Non-vesicular fraction versus small extracellular vesicles from human DiFi colorectal cancer cells [1-161 of 485]

Medium from DiFi human colorectal cancer cells grown in a 3D hollow-fiber bioreactor was separated by iodixanol density gradient ultracentrifugation. The non-vesicular fraction, which holds protein complexes and particles without membranes, is compared with the small extracellular vesicle fraction.

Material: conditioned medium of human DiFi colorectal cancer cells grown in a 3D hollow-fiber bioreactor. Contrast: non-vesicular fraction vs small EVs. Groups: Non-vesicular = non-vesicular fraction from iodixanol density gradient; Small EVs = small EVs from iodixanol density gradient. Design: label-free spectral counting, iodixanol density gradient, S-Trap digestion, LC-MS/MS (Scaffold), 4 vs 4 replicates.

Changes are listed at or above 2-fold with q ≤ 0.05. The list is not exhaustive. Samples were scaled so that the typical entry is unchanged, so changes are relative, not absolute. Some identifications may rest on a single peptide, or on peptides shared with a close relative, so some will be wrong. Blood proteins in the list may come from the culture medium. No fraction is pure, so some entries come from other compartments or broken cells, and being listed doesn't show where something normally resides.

Of 2883 proteins tested, 103 were higher and 382 lower in “Non-vesicular” than in “Small EVs”.

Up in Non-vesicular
FTL (Ferritin light chain) [P02792]: 110×, 4/4 agree; HSPG2 (Basement membrane-specific heparan sulfate proteoglycan core protein) [P98160]: 92×, 4/4 agree; FTH1 (Ferritin heavy chain) [P02794]: 80×, 4/4 agree; DNPEP (Aspartyl aminopeptidase) [Q9ULA0]: 64×, 4/4 agree; RPL6 (Large ribosomal subunit protein eL6) [Q02878]: 53×, 4/4 agree; GUSB (Beta-glucuronidase) [P08236]: 32×, 4/4 agree; LAMA5 (Laminin subunit alpha-5) [O15230]: 28×, 4/4 agree; RPL7 (Large ribosomal subunit protein uL30) [P18124]: 27×, 4/4 agree; LAMB1 (Laminin subunit beta-1) [P07942]: 26×, 4/4 agree; AGRN (Agrin) [O00468]: 24×, 4/4 agree; TINAGL1 (Tubulointerstitial nephritis antigen-like) [Q9GZM7]: 18×, 4/4 agree; AOC1 (Diamine oxidase [copper-containing]) [P19801]: 17×, 4/4 agree; RPL30 (Large ribosomal subunit protein eL30) [P62888]: 16×, 4/4 agree; TGFBI (Transforming growth factor-beta-induced protein ig-h3) [Q15582]: 16×, 4/4 agree; PSMB5 (Proteasome subunit beta type-5) [P28074]: 14×, 4/4 agree; PSMB4 (Proteasome subunit beta type-4) [P28070]: 13×, 4/4 agree; SPTAN1 (Spectrin alpha chain, non-erythrocytic 1) [Q13813]: 10×, 4/4 agree; PSMA1 (Proteasome subunit alpha type-1) [P25786]: 9.5×, 4/4 agree; PSMA7 (Proteasome subunit alpha type-7) [O14818]: 8.9×, 4/4 agree; CSNK2A1 (Casein kinase II subunit alpha) [P68400]: 8.5×, 4/4 agree; UGP2 (UTP--glucose-1-phosphate uridylyltransferase) [Q16851]: 8×, 4/4 agree; PSMB3 (Proteasome subunit beta type-3) [P49720]: 8×, 4/4 agree; GOT2 (Aspartate aminotransferase, mitochondrial) [P00505]: 8×, 4/4 agree; QSOX1 (Sulfhydryl oxidase 1) [O00391]: 7.9×, 4/4 agree.
HEXB (Beta-hexosaminidase subunit beta) [P07686]: 7.7×, 4/4 agree; PSMA2 (Proteasome subunit alpha type-2) [P25787]: 7.6×, 4/4 agree; PSMB8 (Proteasome subunit beta type-8) [P28062]: 7.4×, 4/4 agree; RPL24 (Large ribosomal subunit protein eL24) [P83731]: 7×, 4/4 agree; APP (Amyloid-beta precursor protein) [P05067]: 6.8×, 4/4 agree; CTSC (Dipeptidyl peptidase 1) [P53634]: 6.4×, 4/4 agree; LGALS3BP (Galectin-3-binding protein) [Q08380]: 6.3×, 4/4 agree; PSMA3 (Proteasome subunit alpha type-3) [P25788]: 6.1×, 4/4 agree; PSMA6 (Proteasome subunit alpha type-6) [P60900]: 6×, 4/4 agree; RPS13 (Small ribosomal subunit protein uS15) [P62277]: 5.9×, 4/4 agree; PLA2G2A (Phospholipase A2, membrane associated) [P14555]: 5.8×, 4/4 agree; PSMA4 (Proteasome subunit alpha type-4) [P25789]: 5.4×, 4/4 agree; PRDX4 (Peroxiredoxin-4) [Q13162]: 5.2×, 4/4 agree; MYL6 (Myosin light polypeptide 6) [P60660]: 4.9×, 4/4 agree; PSMB1 (Proteasome subunit beta type-1) [P20618]: 4.9×, 4/4 agree; MYL12A (Myosin regulatory light chain 12A) [P19105]: 4.3×, 4/4 agree.

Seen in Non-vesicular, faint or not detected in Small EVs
LAMC1 (Laminin subunit gamma-1) [P11047]: 4/4 replicates; RPS2 (Small ribosomal subunit protein uS5) [P15880]: 4/4 replicates; SPTBN1 (Spectrin beta chain, non-erythrocytic 1) [Q01082]: 4/4 replicates; FCGBP (IgGFc-binding protein) [Q9Y6R7]: 4/4 replicates; RPL35A (Large ribosomal subunit protein eL33) [P18077]: 4/4 replicates; NPNT (Nephronectin) [Q6UXI9]: 4/4 replicates; SNRPD1 (Small nuclear ribonucleoprotein Sm D1) [P62314]: 4/4 replicates; SUB1 (Activated RNA polymerase II transcriptional coactivator p15) [P53999]: 4/4 replicates; TOP1 (DNA topoisomerase 1) [P11387]: 4/4 replicates; LAMA3 (Laminin subunit alpha-3) [Q16787]: 4/4 replicates; THBS1 (Thrombospondin-1) [P07996]: 4/4 replicates; RPL18 (Large ribosomal subunit protein eL18) [Q07020]: 4/4 replicates; RPL14 (Large ribosomal subunit protein eL14) [P50914]: 4/4 replicates; TOP2B (DNA topoisomerase 2-beta) [Q02880]: 4/4 replicates; EIF2S1 (Eukaryotic translation initiation factor 2 subunit 1) [P05198]: 4/4 replicates; RPL3 (Large ribosomal subunit protein uL3) [P39023]: 4/4 replicates; RCC2 (Protein RCC2) [Q9P258]: 4/4 replicates; RPL5 (Large ribosomal subunit protein uL18) [P46777]: 4/4 replicates.
RPS3A (Small ribosomal subunit protein eS1) [P61247]: 4/4 replicates; PRPF40A (Pre-mRNA-processing factor 40 homolog A) [O75400]: 4/4 replicates; RNASE1 (Ribonuclease pancreatic) [P07998]: 4/4 replicates; RPL27 (Large ribosomal subunit protein eL27) [P61353]: 4/4 replicates; MDH2 (Malate dehydrogenase, mitochondrial) [P40926]: 4/4 replicates; HNRNPC (Heterogeneous nuclear ribonucleoproteins C1/C2) [P07910]: 4/4 replicates; SUPT16H (FACT complex subunit SPT16) [Q9Y5B9]: 4/4 replicates; MDK (Midkine) [P21741]: 4/4 replicates; RPL18A (Large ribosomal subunit protein eL20) [Q02543]: 4/4 replicates; SRSF1 (Serine/arginine-rich splicing factor 1) [Q07955]: 4/4 replicates; RPL7A (Large ribosomal subunit protein eL8) [P62424]: 4/4 replicates; RO60 (RNA-binding protein RO60) [P10155]: 4/4 replicates; LAMC2 (Laminin subunit gamma-2) [Q13753]: 4/4 replicates; CAT (Catalase) [P04040]: 4/4 replicates; RPL10 (Large ribosomal subunit protein uL16) [P27635]: 4/4 replicates; SRPK1 (SRSF protein kinase 1) [Q96SB4]: 4/4 replicates; SNRPE (Small nuclear ribonucleoprotein E) [P62304]: 4/4 replicates; RPL26 (Large ribosomal subunit protein uL24) [P61254]: 4/4 replicates.
RACK1 (Small ribosomal subunit protein RACK1) [P63244]: 4/4 replicates; RPS4X (Small ribosomal subunit protein eS4, X isoform) [P62701]: 4/4 replicates; SRSF7 (Serine/arginine-rich splicing factor 7) [Q16629]: 4/4 replicates; TNC (Tenascin) [P24821]: 4/4 replicates.

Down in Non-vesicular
ATP1A1 (Sodium/potassium-transporting ATPase subunit alpha-1) [P05023]: 110×, 4/4 agree; SLC12A2 (Solute carrier family 12 member 2) [P55011]: 74×, 4/4 agree; PROM1 (Prominin-1) [O43490]: 64×, 4/4 agree; ITGB4 (Integrin beta-4) [P16144]: 64×, 4/4 agree; CASK (Peripheral plasma membrane protein CASK) [O14936]: 60×, 4/4 agree; TSPAN8 (Tetraspanin-8) [P19075]: 53×, 4/4 agree; ITGB1 (Integrin beta-1) [P05556]: 48×, 4/4 agree; ERBB2 (Receptor tyrosine-protein kinase erbB-2) [P04626]: 40×, 4/4 agree; ITGA6 (Integrin alpha-6) [P23229]: 40×, 4/4 agree; ADAM10 (Disintegrin and metalloproteinase domain-containing protein 10) [O14672]: 39×, 4/4 agree; HSPA1A (Heat shock 70 kDa protein 1A) [P0DMV8]: 38×, 4/4 agree; PLXNB2 (Plexin-B2) [O15031]: 37×, 4/4 agree; EPHB2 (Ephrin type-B receptor 2) [P29323]: 36×, 4/4 agree; MME (Neprilysin) [P08473]: 32×, 4/4 agree; LSR (Lipolysis-stimulated lipoprotein receptor) [Q86X29]: 31×, 4/4 agree; YWHAZ (14-3-3 protein zeta/delta) [P63104]: 29×, 4/4 agree; PTK7 (Inactive tyrosine-protein kinase 7) [Q13308]: 28×, 4/4 agree; SLC3A2 (Amino acid transporter heavy chain SLC3A2) [P08195]: 27×, 4/4 agree; ANXA3 (Annexin A3) [P12429]: 26×, 4/4 agree.
HSPA8 (Heat shock cognate 71 kDa protein) [P11142]: 26×, 4/4 agree; DPEP1 (Dipeptidase 1) [P16444]: 23×, 4/4 agree; BSG (Basigin) [P35613]: 23×, 4/4 agree; SLC44A1 (Choline transporter-like protein 1) [Q8WWI5]: 22×, 4/4 agree; F11R (Junctional adhesion molecule A) [Q9Y624]: 21×, 4/4 agree; MFGE8 (Lactadherin) [Q08431]: 20×, 4/4 agree; SLC12A7 (Solute carrier family 12 member 7) [Q9Y666]: 20×, 4/4 agree; JUP (Junction plakoglobin) [P14923]: 20×, 4/4 agree; IQGAP1 (Ras GTPase-activating-like protein IQGAP1) [P46940]: 20×, 4/4 agree; GDI2 (Rab GDP dissociation inhibitor beta) [P50395]: 20×, 4/4 agree; ACTC1 (Actin, alpha cardiac muscle 1) [P68032]: 20×, 4/4 agree; MUC13 (Mucin-13) [Q9H3R2]: 19×, 4/4 agree; ARF3 (ADP-ribosylation factor 3) [P61204]: 18×, 4/4 agree; SDCBP (Syntenin-1) [O00560]: 18×, 4/4 agree; TLN1 (Talin-1) [Q9Y490]: 18×, 4/4 agree; ANXA11 (Annexin A11) [P50995]: 17×, 4/4 agree; GAPDH (Glyceraldehyde-3-phosphate dehydrogenase) [P04406]: 17×, 4/4 agree; SCARB2 (Lysosome membrane protein 2) [Q14108]: 16×, 4/4 agree; CLDN7 (Claudin-7) [O95471]: 16×, 4/4 agree.
SLC44A2 (Choline transporter-like protein 2) [Q8IWA5]: 15×, 4/4 agree; RAB1A (Ras-related protein Rab-1A) [P62820]: 14×, 4/4 agree.

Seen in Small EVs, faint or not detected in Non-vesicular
PDCD6IP (Programmed cell death 6-interacting protein) [Q8WUM4]: 4/4 replicates; ITGAV (Integrin alpha-V) [P06756]: 4/4 replicates; ITGA2 (Integrin alpha-2) [P17301]: 4/4 replicates; NT5E (5'-nucleotidase) [P21589]: 4/4 replicates; EPS8L3 (Epidermal growth factor receptor kinase substrate 8-like protein 3) [Q8TE67]: 4/4 replicates; CAPN5 (Calpain-5) [O15484]: 4/4 replicates; DIP2B (Disco-interacting protein 2 homolog B) [Q9P265]: 4/4 replicates; FARP1 (FERM, ARHGEF and pleckstrin domain-containing protein 1) [Q9Y4F1]: 4/4 replicates; NOTCH1 (Neurogenic locus notch homolog protein 1) [P46531]: 4/4 replicates; PTGFRN (Prostaglandin F2 receptor negative regulator) [Q9P2B2]: 4/4 replicates; MELTF (Melanotransferrin) [P08582]: 4/4 replicates; PTPRF (Receptor-type tyrosine-protein phosphatase F) [P10586]: 4/4 replicates; DPP4 (Dipeptidyl peptidase 4) [P27487]: 4/4 replicates; LGALS4 (Galectin-4) [P56470]: 4/4 replicates; RHOA (Transforming protein RhoA) [P61586]: 4/4 replicates; GRB2 (Growth factor receptor-bound protein 2) [P62993]: 4/4 replicates; PKM (Pyruvate kinase PKM) [P14618]: 4/4 replicates; EPHB3 (Ephrin type-B receptor 3) [P54753]: 4/4 replicates; ITGB5 (Integrin beta-5) [P18084]: 4/4 replicates; GNAS (Guanine nucleotide-binding protein G(s) subunit alpha isoforms XLas) [Q5JWF2]: 4/4 replicates; DLG1 (Disks large homolog 1) [Q12959]: 4/4 replicates; BROX (BRO1 domain-containing protein BROX) [Q5VW32]: 4/4 replicates; CNP (2',3'-cyclic-nucleotide 3'-phosphodiesterase) [P09543]: 4/4 replicates; LLGL2 (LLGL scribble cell polarity complex component 2) [Q6P1M3]: 4/4 replicates; YWHAB (14-3-3 protein beta/alpha) [P31946]: 4/4 replicates; SCRIB (Protein scribble homolog) [Q14160]: 4/4 replicates.
MYO1C (Unconventional myosin-Ic) [O00159]: 4/4 replicates; MACC1 (Metastasis-associated in colon cancer protein 1) [Q6ZN28]: 4/4 replicates; SH3BP4 (SH3 domain-binding protein 4) [Q9P0V3]: 4/4 replicates; YWHAE (14-3-3 protein epsilon) [P62258]: 4/4 replicates; GNAI2 (Guanine nucleotide-binding protein G(i) subunit alpha-2) [P04899]: 4/4 replicates; MYO1D (Unconventional myosin-Id) [O94832]: 4/4 replicates; GNB2 (Guanine nucleotide-binding protein G(I)/G(S)/G(T) subunit beta-2) [P62879]: 4/4 replicates; PKP3 (Plakophilin-3) [Q9Y446]: 4/4 replicates; EHD4 (EH domain-containing protein 4) [Q9H223]: 4/4 replicates; IST1 (IST1 homolog) [P53990]: 4/4 replicates; MYO15B (Unconventional myosin-XVB) [Q96JP2]: 4/4 replicates; GNAI3 (Guanine nucleotide-binding protein G(i) subunit alpha-3) [P08754]: 4/4 replicates; YES1 (Tyrosine-protein kinase Yes) [P07947]: 4/4 replicates; EHD1 (EH domain-containing protein 1) [Q9H4M9]: 4/4 replicates; GNB1 (Guanine nucleotide-binding protein G(I)/G(S)/G(T) subunit beta-1) [P62873]: 4/4 replicates.

Ferritin light and heavy chains are far higher in the non-vesicular fraction, along with ribosomal proteins, proteasome subunits and extracellular matrix components. Small vesicles carry much more membrane and junction protein, including Na+/K+-ATPase (ATP1A1), integrins, tetraspanin-8 and prominin-1. The vesicle marker ALIX (PDCD6IP) is detected only in the vesicle fraction.